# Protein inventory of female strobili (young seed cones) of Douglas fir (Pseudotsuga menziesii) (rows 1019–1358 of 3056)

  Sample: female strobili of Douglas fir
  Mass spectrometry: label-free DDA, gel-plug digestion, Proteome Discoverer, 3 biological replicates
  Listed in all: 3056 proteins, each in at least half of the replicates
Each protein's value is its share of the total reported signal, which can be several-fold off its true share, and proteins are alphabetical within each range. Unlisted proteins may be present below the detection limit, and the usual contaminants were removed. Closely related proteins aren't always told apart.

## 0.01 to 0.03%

| gene or accession | protein name |
| --- | --- |
| PSME_00000005-RA | Alpha-crystallin domain 32.1, putative isoform 1 |
| PSME_00000044-RA | protein argonaute 1-like isoform X1 |
| PSME_00000155-RA | probable leucine-rich repeat receptor-like protein kinase At1g35710 |
| PSME_00000169-RA | villin-3 |
| PSME_00000424-RA | WD repeat-containing protein 43-like |
| PSME_00000472-RA | 3-ketoacyl-acyl carrier protein synthase I |
| PSME_00000474-RA | mitotic checkpoint protein BUB3.1 |
| PSME_00000657-RA | Xyloglucan endotransglucosylase/hydrolase protein A precursor, putative |
| PSME_00000805-RA | acid phosphatase 1-like |
| PSME_00000817-RA | SAL1 phosphatase-like |
| PSME_00000873-RA | DNA-directed RNA polymerase II subunit 1 |
| PSME_00001072-RA | alcohol dehydrogenase-like |
| PSME_00001074-RA | alcohol dehydrogenase 1-like |
| PSME_00001081-RA | porphobilinogen deaminase, chloroplastic-like isoform X3 |
| PSME_00001299-RA | tetraspanin-8 |
| PSME_00001416-RA | sulfite oxidase-like isoform X2 |
| PSME_00001455-RA | Glucose-6-phosphate isomerase isoform 1 |
| PSME_00001498-RA | glucan endo-1,3-beta-glucosidase 7 |
| PSME_00001524-RA | serine/threonine-protein phosphatase 6 regulatory subunit 3 isoform X3 |
| PSME_00001556-RA | not_annotated |
| PSME_00001833-RA | Rab2/RabB-family small GTPase |
| PSME_00001932-RA | alanine aminotransferase 2, mitochondrial-like |
| PSME_00001948-RA | 26S protease regulatory subunit 7 |
| PSME_00001965-RA | Desiccation-related protein PCC13-62 |
| PSME_00002064-RA | small nuclear ribonucleoprotein Sm D1-like |
| PSME_00002089-RA | heat shock protein 83-like |
| PSME_00002098-RA | DNA (cytosine-5)-methyltransferase 1-like isoform X1 |
| PSME_00002213-RA | NEDD8-conjugating enzyme Ubc12-like isoform X1 |
| PSME_00002298-RA | GDSL esterase/lipase CPRD49 |
| PSME_00002423-RA | ribosome-recycling factor, chloroplastic isoform X1 |
| PSME_00002432-RA | ATPase family AAA domain-containing protein 3-like |
| PSME_00002465-RA | acetylornithine deacetylase-like |
| PSME_00002466-RA | acetylornithine deacetylase-like |
| PSME_00002468-RA | ubiquitin domain-containing protein DSK2a-like |
| PSME_00002559-RA | heat shock protein 83 |
| PSME_00002845-RA | protein SRG1 |
| PSME_00003124-RA | UDP-glucose:glycoprotein glucosyltransferase |
| PSME_00003206-RA | pre-mRNA-processing factor 39 |
| PSME_00003310-RA | ras-related protein Rab7 |
| PSME_00003421-RA | cytochrome c |
| PSME_00003477-RA | probable protein phosphatase 2C 76 |
| PSME_00003697-RA | replication protein A 32 kDa subunit A |
| PSME_00003831-RA | formin-1 isoform X1 |
| PSME_00004073-RA | Trypsin family protein |
| PSME_00004113-RA | 4-hydroxy-tetrahydrodipicolinate reductase 2, chloroplastic |
| PSME_00004227-RA | ferredoxin-dependent glutamate synthase, chloroplastic |
| PSME_00004334-RA | dentin sialophosphoprotein-like isoform X4 |
| PSME_00004341-RA | 11-beta-hydroxysteroid dehydrogenase 1B |
| PSME_00004358-RA | serine hydroxymethyltransferase 4 isoform X1 |
| PSME_00004437-RA | aminopeptidase M1 |
| PSME_00004737-RA | prohibitin-1, mitochondrial |
| PSME_00004871-RA | alpha-galactosidase 1-like isoform X1 |
| PSME_00004883-RA | carbonic anhydrase 2-like |
| PSME_00004931-RA | SGS domain-containing protein isoform 1 |
| PSME_00005262-RA | bifunctional UDP-glucose 4-epimerase and UDP-xylose 4-epimerase 1 isoform X2 |
| PSME_00005300-RA | carbamoyl-phosphate synthase large chain, chloroplastic-like |
| PSME_00005490-RA | ubiquitin carboxyl-terminal hydrolase 6 |
| PSME_00005604-RA | asparagine synthetase |
| PSME_00005640-RA | glutathione peroxidase, putative |
| PSME_00005921-RA | isoleucyl-tRNA synthetase family protein |
| PSME_00006299-RA | methylthioribose kinase |
| PSME_00006540-RA | MICOS complex subunit Mic10 |
| PSME_00006615-RA | DNA replication licensing factor MCM7-like isoform X2 |
| PSME_00006922-RA | N-alpha-acetyltransferase 15, NatA auxiliary subunit-like isoform X2 |
| PSME_00007238-RA | embryonic protein DC-8-like |
| PSME_00007365-RA | Coatomer subunit delta |
| PSME_00007616-RA | 40S ribosomal protein SA |
| PSME_00007659-RA | ER membrane protein complex subunit 7 homolog isoform X2 |
| PSME_00007847-RA | AP-2 complex subunit alpha-1 |
| PSME_00007870-RA | THO complex subunit 4D |
| PSME_00007931-RA | LOW QUALITY PROTEIN: presequence protease 1, chloroplastic/mitochondrial-like, partial |
| PSME_00007963-RA | glycerate dehydrogenase isoform X1 |
| PSME_00008131-RA | protein WEAK CHLOROPLAST MOVEMENT UNDER BLUE LIGHT 1 |
| PSME_00008134-RA | not_annotated |
| PSME_00008135-RA | elongation factor Tu, mitochondrial-like isoform X1 |
| PSME_00008417-RA | histidine--tRNA ligase |
| PSME_00008449-RA | ubiquitin-conjugating enzyme E2 variant 1D-like |
| PSME_00008482-RA | 3-oxoacyl-synthase III |
| PSME_00009105-RA | rab family GTPase |
| PSME_00009107-RA | dynamin-related protein 3A |
| PSME_00009108-RA | dynamin-related protein 3A |
| PSME_00009433-RA | histone H2B |
| PSME_00009588-RA | acyl-CoA-binding domain-containing protein 4-like isoform X2 |
| PSME_00009589-RA | acyl-CoA-binding domain-containing protein 4-like isoform X2 |
| PSME_00009635-RA | glutathione S-transferase F10-like |
| PSME_00009697-RA | RNA-binding protein 8A |
| PSME_00010083-RA | tropinone reductase homolog At1g07440-like isoform X1 |
| PSME_00010234-RA | citrate synthase, mitochondrial |
| PSME_00010347-RA | COP9 signalosome complex subunit 5b-like |
| PSME_00010571-RA | tubulin alpha chain |
| PSME_00010871-RA | 2,3-bisphosphoglycerate-independent phosphoglycerate mutase, putative |
| PSME_00011062-RA | NEDD8-activating enzyme E1 catalytic subunit |
| PSME_00011120-RA | peroxisomal fatty acid beta-oxidation multifunctional protein AIM1-like |
| PSME_00011241-RA | polyadenylate-binding protein RBP45-like isoform X1 |
| PSME_00011256-RA | Chaperone binding,ATPase activators |
| PSME_00011338-RA | stomatin-like protein 2, mitochondrial |
| PSME_00011436-RA | carbamoyl-phosphate synthase small chain, chloroplastic-like |
| PSME_00011481-RA | late embryogenesis abundant protein Lea14-A |
| PSME_00011927-RA | probable methyltransferase PMT9 isoform X1 |
| PSME_00012043-RA | aldose 1-epimerase family protein |
| PSME_00012047-RA | dicarboxylate transporter 1, chloroplastic-like |
| PSME_00012153-RA | peroxisomal acyl-coenzyme A oxidase 1 |
| PSME_00012511-RA | NAD-dependent malic enzyme 62 kDa isoform, mitochondrial-like |
| PSME_00012512-RA | NAD-dependent malic enzyme 62 kDa isoform, mitochondrial |
| PSME_00012742-RA | probable methyltransferase PMT5 isoform X1 |
| PSME_00012870-RA | Coatomer subunit beta-1 |
| PSME_00013274-RA | glutathione synthetase, chloroplastic |
| PSME_00013310-RA | DNA damage-inducible protein 1 isoform X2 |
| PSME_00013355-RA | threonine--tRNA ligase, mitochondrial |
| PSME_00013533-RA | protoporphyrinogen oxidase, mitochondrial isoform X1 |
| PSME_00013554-RA | 4-alpha-glucanotransferase DPE2 isoform X2 |
| PSME_00013611-RA | probable fructokinase-6, chloroplastic |
| PSME_00013743-RA | developmentally-regulated G-protein 3 |
| PSME_00013828-RA | beta-adaptin-like protein C |
| PSME_00014085-RA | ribosomal protein S11 (chloroplast) |
| PSME_00014087-RA | photosystem II 47 kDa protein (chloroplast) |
| PSME_00014106-RA | chaperone protein ClpB3, chloroplastic isoform X2 |
| PSME_00014107-RA | chaperone protein ClpB3, chloroplastic |
| PSME_00014113-RA | WD-40 repeat-containing protein MSI1 |
| PSME_00014314-RA | probable protein phosphatase 2C 52 |
| PSME_00014377-RA | glutathione-s-transferase theta, gst, putative |
| PSME_00014395-RA | ATPase 10, plasma membrane-type |
| PSME_00014443-RA | polyadenylate-binding protein RBP47B' isoform X1 |
| PSME_00014451-RA | protein argonaute 2-like |
| PSME_00014507-RA | ATP-dependent zinc metalloprotease FTSH 2, chloroplastic |
| PSME_00014592-RA | cytochrome P450 77A3 |
| PSME_00014795-RA | ubiquitin-conjugating enzyme E2 variant 1D |
| PSME_00014829-RA | isocitrate dehydrogenase |
| PSME_00014843-RA | SKP1-like protein 1A |
| PSME_00014988-RA | UDP-glycosyltransferase 86A1 |
| PSME_00015000-RA | villin-3 |
| PSME_00015016-RA | nuclear valosin-containing protein-like isoform X1 |
| PSME_00015026-RA | UDP-glucuronic acid decarboxylase 5 |
| PSME_00015538-RA | probable N-acetyl-gamma-glutamyl-phosphate reductase, chloroplastic |
| PSME_00015601-RA | hexokinase-2-like |
| PSME_00015693-RA | NADH dehydrogenase |
| PSME_00015876-RA | peptidyl-prolyl cis-trans isomerase CYP22 |
| PSME_00015903-RA | eukaryotic translation initiation factor 4G |
| PSME_00015940-RA | glutathione S-transferase L3-like |
| PSME_00015956-RA | photosystem II stability/assembly factor HCF136, chloroplastic-like isoform X1 |
| PSME_00016514-RA | DNA replication licensing factor MCM5 |
| PSME_00016525-RA | galactokinase |
| PSME_00016677-RA | Eukaryotic translation initiation factor-related, putative isoform 3 |
| PSME_00017034-RA | 40S ribosomal protein S12-like |
| PSME_00017046-RA | heat shock 70 kDa protein, mitochondrial |
| PSME_00017103-RA |  |
| PSME_00017173-RA | probable aldo-keto reductase 1 |
| PSME_00017404-RA | germin-like protein subfamily 2 member 1 |
| PSME_00017410-RA | phosphoenolpyruvate carboxykinase |
| PSME_00017488-RA | beta-galactosidase-like |
| PSME_00017758-RA | Plastid developmental protein DAG |
| PSME_00017784-RA | eukaryotic translation initiation factor 3 subunit B |
| PSME_00017907-RA | lysM domain-containing GPI-anchored protein 1 isoform X1 |
| PSME_00017913-RA | acyl-CoA-binding domain-containing protein 4-like isoform X2 |
| PSME_00017996-RA | CUGBP Elav-like family member 5 |
| PSME_00018062-RA | ripening regulated protein DDTFR8 |
| PSME_00018077-RA | ER membrane protein complex subunit 8/9 homolog |
| PSME_00018126-RA | la-related protein 6B isoform X2 |
| PSME_00018305-RA | probable nucleoredoxin 1 |
| PSME_00018317-RA | protein TOC75-3, chloroplastic |
| PSME_00018420-RA | pentatricopeptide repeat-containing protein At1g26460, mitochondrial |
| PSME_00018616-RA | endoglucanase 24-like |
| PSME_00018679-RA | 70 kDa peptidyl-prolyl isomerase-like isoform X1 |
| PSME_00018977-RA | putative methionine--tRNA ligase |
| PSME_00018978-RA | probable methionine--tRNA ligase |
| PSME_00019001-RA | methionine aminopeptidase 2B-like |
| PSME_00019172-RA | COBW domain-containing protein 1-like |
| PSME_00019197-RA | acid phosphatase 1-like |
| PSME_00019243-RA | GMP synthase |
| PSME_00019283-RA | phosphoglucomutase, chloroplastic-like isoform X1 |
| PSME_00019295-RA | probable inactive receptor kinase At2g26730 |
| PSME_00019300-RA | WEB family protein At3g02930, chloroplastic |
| PSME_00019335-RA | probable aspartyl aminopeptidase isoform X1 |
| PSME_00019615-RA | DNA polymerase alpha subunit B |
| PSME_00019645-RA | BSD domain-containing protein, putative isoform 1 |
| PSME_00019769-RA | 26S protease regulatory subunit 6A homolog A |
| PSME_00019910-RA | probable protein arginine N-methyltransferase 3 |
| PSME_00020125-RA | uricase-2 |
| PSME_00020175-RA | uninformative |
| PSME_00020186-RA | photosystem I P700 chlorophyll A apoprotein A2 |
| PSME_00020211-RA | putative glucose-6-phosphate 1-epimerase |
| PSME_00020216-RA | ATPase 1, plasma membrane-type |
| PSME_00020335-RA | syntaxin-22 |
| PSME_00020438-RA | aquaporin PIP1-3-like |
| PSME_00020471-RA | 40S ribosomal protein S6 |
| PSME_00020553-RA | phenazine biosynthesis-like domain-containing protein 2 isoform X2 |
| PSME_00020768-RA | calcium-binding and coiled-coil domain-containing protein 1 isoform X2 |
| PSME_00020871-RA | dnaJ homolog subfamily C member 2 |
| PSME_00020958-RA | actin-7-like |
| PSME_00021528-RA | cytochrome b5 |
| PSME_00021737-RA | Mercaptopyruvate sulfurtransferase 1 isoform 3 |
| PSME_00021791-RA | ubiquitin fusion degradation protein 1 homolog |
| PSME_00022398-RA | cysteine desulfurase 2, chloroplastic |
| PSME_00022433-RA | ubiquitin carboxyl-terminal hydrolase 14 |
| PSME_00022827-RA | omega-amidase,chloroplastic-like isoform X1 |
| PSME_00022879-RA | myosin heavy chain, skeletal muscle |
| PSME_00022884-RA | Binding isoform 1 |
| PSME_00023019-RA | uninformative |
| PSME_00023415-RA | heterogeneous nuclear ribonucleoprotein 1 |
| PSME_00023672-RA | eukaryotic translation initiation factor 3 subunit B-like |
| PSME_00023822-RA | serine/threonine-protein kinase SAPK1 isoform X2 |
| PSME_00024107-RA | flavoprotein |
| PSME_00024109-RA | ADP,ATP carrier protein 1, mitochondrial-like |
| PSME_00024376-RA | mitogen-activated protein kinase kinase 6 |
| PSME_00025152-RA | benzyl alcohol O-benzoyltransferase |
| PSME_00025221-RA | vesicle-associated protein 1-2 |
| PSME_00025477-RA | L-galactono-1,4-lactone dehydrogenase, mitochondrial |
| PSME_00025607-RA | calcium-transporting ATPase 4, endoplasmic reticulum-type |
| PSME_00025735-RA | 50S ribosomal protein L11, chloroplastic isoform X2 |
| PSME_00025842-RA | internal alternative NAD(P)H-ubiquinone oxidoreductase A1, mitochondrial-like |
| PSME_00025844-RA | DNA repair protein reca, putative |
| PSME_00026005-RA | ATP-dependent 6-phosphofructokinase 3-like |
| PSME_00026098-RA | fimbrin-2 |
| PSME_00026274-RA | formate dehydrogenase, mitochondrial |
| PSME_00026337-RA | protein IQ-DOMAIN 31-like |
| PSME_00026488-RA | Alpha-amylase isozyme 2A |
| PSME_00026799-RA | nucleolin |
| PSME_00026848-RA | zinc finger CCCH domain-containing protein 55 isoform X2 |
| PSME_00026861-RA | pectinesterase-like |
| PSME_00026916-RA | bifunctional purine biosynthesis protein, putative |
| PSME_00026925-RA | ubiquitin-conjugating enzyme E2 36-like |
| PSME_00026942-RA | pyruvate kinase isozyme A, chloroplastic |
| PSME_00027039-RA | hexokinase |
| PSME_00027052-RA | stromal cell-derived factor 2-like protein |
| PSME_00027142-RA | aldo-keto reductase family 4 member C9 |
| PSME_00027608-RA | tubulin beta-1 chain isoform X2 |
| PSME_00027953-RA | CLP protease proteolytic subunit 2 |
| PSME_00028197-RA | glycine--tRNA ligase 1, mitochondrial-like |
| PSME_00028317-RA | NADH-cytochrome b5 reductase-like protein |
| PSME_00028715-RA | prohibitin-1, mitochondrial |
| PSME_00028783-RA | U4/U6 small nuclear ribonucleoprotein Prp31 |
| PSME_00028884-RA | heat shock 70 kDa protein 8 |
| PSME_00029091-RA | signal recognition particle subunit SRP68 |
| PSME_00029258-RA | grpE protein homolog, mitochondrial-like isoform X2 |
| PSME_00029276-RA | cysteine proteinase RD19a-like |
| PSME_00029410-RA | Glycosyl hydrolase of Uncharacterized protein function (DUF1680), putative isoform 1 |
| PSME_00029877-RA | alpha carbonic anhydrase 7 |
| PSME_00030715-RA | developmentally-regulated G-protein 2 |
| PSME_00030752-RA | glucan endo-1,3-beta-glucosidase 12-like |
| PSME_00030838-RA | probable carboxylesterase 8-like |
| PSME_00030912-RA | eukaryotic translation initiation factor 3 subunit F |
| PSME_00030956-RA | cytosolic isocitrate dehydrogenase |
| PSME_00031061-RA | outer envelope pore protein 37, chloroplastic |
| PSME_00031278-RA | isoflavone reductase-like protein |
| PSME_00031582-RA | target of Myb protein 1 |
| PSME_00031944-RA | not_annotated |
| PSME_00032043-RA | Mitochondrial ATP synthase subunit G protein |
| PSME_00032222-RA | 50S ribosomal protein L13, chloroplastic |
| PSME_00032528-RA | 60S ribosomal protein L36-2-like |
| PSME_00032667-RA | histone acetyltransferase type B catalytic subunit |
| PSME_00032683-RA | CO(2)-response secreted protease-like |
| PSME_00033311-RA | eukaryotic translation initiation factor 3 subunit K |
| PSME_00033517-RA | probable carotenoid cleavage dioxygenase 4, chloroplastic |
| PSME_00034116-RA | nodal modulator 3 |
| PSME_00034293-RA | plastidial pyruvate kinase 2-like |
| PSME_00034627-RA | probable methyltransferase PMT18 isoform X2 |
| PSME_00034634-RA | dolichyl-diphosphooligosaccharide--protein glycosyltransferase subunit STT3B |
| PSME_00035171-RA | probable UMP/CMP kinase 3 isoform X1 |
| PSME_00035355-RA | multiple organellar RNA editing factor 2, chloroplastic-like |
| PSME_00035421-RA | 60S ribosomal protein L38 |
| PSME_00035579-RA | probable linoleate 9S-lipoxygenase 5 |
| PSME_00035833-RA | probable carboxylesterase 2 |
| PSME_00036537-RA | probable ribose-5-phosphate isomerase 3, chloroplastic |
| PSME_00036706-RA | DEAD-box ATP-dependent RNA helicase 37-like |
| PSME_00036883-RA | photosystem I P700 apoprotein A1 (chloroplast) |
| PSME_00037049-RA | DEAD-box ATP-dependent RNA helicase 37-like |
| PSME_00037059-RA | coproporphyrinogen-III oxidase 1, chloroplastic |
| PSME_00037112-RA | fructose-bisphosphate aldolase class-II protein |
| PSME_00037181-RA | programmed cell death protein 4 |
| PSME_00037307-RA | ornithine aminotransferase, mitochondrial-like |
| PSME_00037603-RA | probable ADP-ribosylation factor GTPase-activating protein AGD8 |
| PSME_00037712-RA | Tetratricopeptide repeat protein 1 |
| PSME_00037720-RA | peroxidase 12-like |
| PSME_00037903-RA | Carbonic anhydrase 2, CA2 isoform 1 |
| PSME_00037989-RA | serine/threonine-protein kinase SRK2E isoform X2 |
| PSME_00038014-RA | protein couch potato-like |
| PSME_00038053-RA | magnesium-chelatase subunit ChlH, chloroplastic-like |
| PSME_00038222-RA | serine/threonine-protein phosphatase 5, partial |
| PSME_00038713-RA | LOW QUALITY PROTEIN: serine/threonine-protein kinase ATR-like |
| PSME_00038780-RA | ATP-dependent zinc metalloprotease FTSH 10, mitochondrial-like |
| PSME_00039272-RA | glutathione S-transferase F10-like |
| PSME_00039725-RA | mannan endo-1,4-beta-mannosidase 7 |
| PSME_00039771-RA | eukaryotic translation initiation factor 2 subunit alpha-like |
| PSME_00039822-RA | proteasome subunit beta type-3 |
| PSME_00040846-RA | 2-oxoacid-dependent dioxygenase |
| PSME_00041112-RA | Glycerol-3-phosphate acyltransferase 6 |
| PSME_00041582-RA | protein FAM188A |
| PSME_00041799-RA | LOW QUALITY PROTEIN: glutamate decarboxylase |
| PSME_00041811-RA | serine/threonine-protein phosphatase BSL3 |
| PSME_00041823-RA | monodehydroascorbate reductase |
| PSME_00041840-RA | serine hydroxymethyltransferase 4 |
| PSME_00042136-RA | proteasome subunit beta type-4-like |
| PSME_00042446-RA | syntaxin-52 |
| PSME_00042482-RA | erlin-2-B |
| PSME_00042690-RA | calcium sensing receptor, chloroplastic |
| PSME_00042741-RA | RAB GTPase B1C isoform 1 |
| PSME_00042998-RA | ankyrin repeat and SAM domain-containing protein 6 isoform X1 |
| PSME_00043205-RA | piriformospora indica-insensitive protein 2 |
| PSME_00043539-RA | plastid-lipid-associated protein, chloroplastic-like |
| PSME_00043956-RA | Nucleic acid-binding, OB-fold-like protein |
| PSME_00044122-RA | serine-threonine kinase receptor-associated protein-like |
| PSME_00044181-RA | nitrilase-like protein 2 |
| PSME_00044726-RA | GDSL esterase/lipase At5g22810 |
| PSME_00044756-RA | cysteine proteinase inhibitor 12-like |
| PSME_00045104-RA | synaptotagmin-2 |
| PSME_00045437-RA | tubulin alpha-3 chain |
| PSME_00045501-RA | probable ribokinase isoform X1 |
| PSME_00045996-RA | Ketose-bisphosphate aldolase class-II family protein isoform 1 |
| PSME_00046790-RA | serine decarboxylase-like |
| PSME_00047097-RA | Acyl-activating enzyme 7 |
| PSME_00047624-RA | dihydrolipoyllysine-residue acetyltransferase component 1 of pyruvate dehydrogenase complex, mitochondrial isoform X1 |
| PSME_00047708-RA | universal stress protein A-like protein |
| PSME_00048518-RA | protein disulfide isomerase-like 1-6 isoform X7 |
| PSME_00048528-RA | probable inactive purple acid phosphatase 29-like isoform X1 |
| PSME_00048866-RA | aminoacylase-1 isoform X2 |
| PSME_00049304-RA | probable leucine-rich repeat receptor-like protein kinase At1g35710 |
| PSME_00049737-RA | actin |
| PSME_00049901-RA | shikimate O-hydroxycinnamoyltransferase-like |
| PSME_00050333-RA | translocase of chloroplast 34, chloroplastic |
| PSME_00050400-RA | dnaJ homolog subfamily B member 4 |
| PSME_00050402-RA | 2-methylene-furan-3-one reductase |
| PSME_00050777-RA | profilin-2 |
| PSME_00051718-RA | oxidoreductase family protein |
| PSME_00051999-RA | naringenin,2-oxoglutarate 3-dioxygenase-like |
| PSME_00052104-RA | protein mago nashi homolog |
| PSME_00052223-RA | expansin-A10 |
| PSME_00052443-RA | allene oxide synthase |
| PSME_00052565-RA | dehydrin Rab18-like |
| PSME_00052690-RA | galacturonosyltransferase 8 |
| PSME_00052708-RA | not_annotated |
| PSME_00052948-RA | 2-isopropylmalate synthase 2, chloroplastic |
| PSME_00053443-RA | 2-Cys peroxiredoxin BAS1, chloroplastic |
| PSME_00053816-RA | Nucleic acid-binding, OB-fold-like protein |
| PSME_00054997-RA | BAHD acyltransferase DCR |
| PSME_00055424-RA | fruit protein pKIWI501-like |
| PSME_00055567-RA | ruvB-like 2 |
| PSME_00055637-RA | heat shock protein, putative |
| PSME_00055987-RA | putative GDP-L-fucose synthase 2 |
| PSME_00056854-RA | glycylpeptide N-tetradecanoyltransferase 1 |
| PSME_00057169-RA | glyceraldehyde-3-phosphate dehydrogenase B |